Title: Transmembrane protein 109 (TMEM109), Sus scrofa

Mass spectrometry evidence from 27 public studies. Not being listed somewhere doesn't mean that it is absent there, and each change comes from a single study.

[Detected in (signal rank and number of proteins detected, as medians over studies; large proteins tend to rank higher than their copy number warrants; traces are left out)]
longissimus dorsi muscle  #340 of 5100 (1 study)
pituitary gland  #450 of 6400 (1 study)
pancreas  #460 of 6500 (2 studies, 310 to 620)
heart left ventricle  #390 of 3500 (1 study)
fermented sausage (Sus scrofa with Lactococcus lactis)  #350 of 1900 (1 study)
pancreatic ductal organoids  #750 of 8300 (1 study)
skeletal muscle  #250 of 780 (1 study)
lung  #620 of 4600 (1 study)
heart  #490 of 2400 (1 study)
skeletal muscle  #670 of 3000 (1 study)
IPEC-J2 cells (Sus scrofa with Salmonella enterica)  #710 of 2100 (1 study)
small intestine submucosa  #590 of 1300 (1 study)
IPEC-J2 cells  #750 of 2000 (1 study)
glomerulus  #640 of 1400 (1 study)
stomach fundus  #900 of 2400 (1 study)
peripheral blood mononuclear cells  #1000 of 2800 (1 study)
anterior pituitary cells  #1700 of 6400 (1 study)
liver  #1600 of 5600 (1 study)
left ventricle  #1700 of 5000 (1 study)
artery  #1100 of 2100 (1 study)
endometrium  #1800 of 5100 (1 study)
right ventricle  #1800 of 5000 (1 study)
left atrium  #1900 of 5200 (1 study)
vocal fold  #1100 of 1600 (1 study)
kidney  #1700 of 3300 (1 study)
granulosa cells  #1800 of 3700 (2 studies, 1500 to 2100)
right atrium  #2200 of 5200 (1 study)
lung upper lobe  #1900 of 2900 (1 study)
caudate nucleus  #3100 of 5100 (1 study)

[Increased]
backfat of Ningxiang barrow pigs | 240 days vs 60 days of age | 1.5× (n=3)
longissimus dorsi muscle of large-body Lijiang pigs | 6 months vs 0 months old, large-body Lijiang pigs | 1.8× (n=3)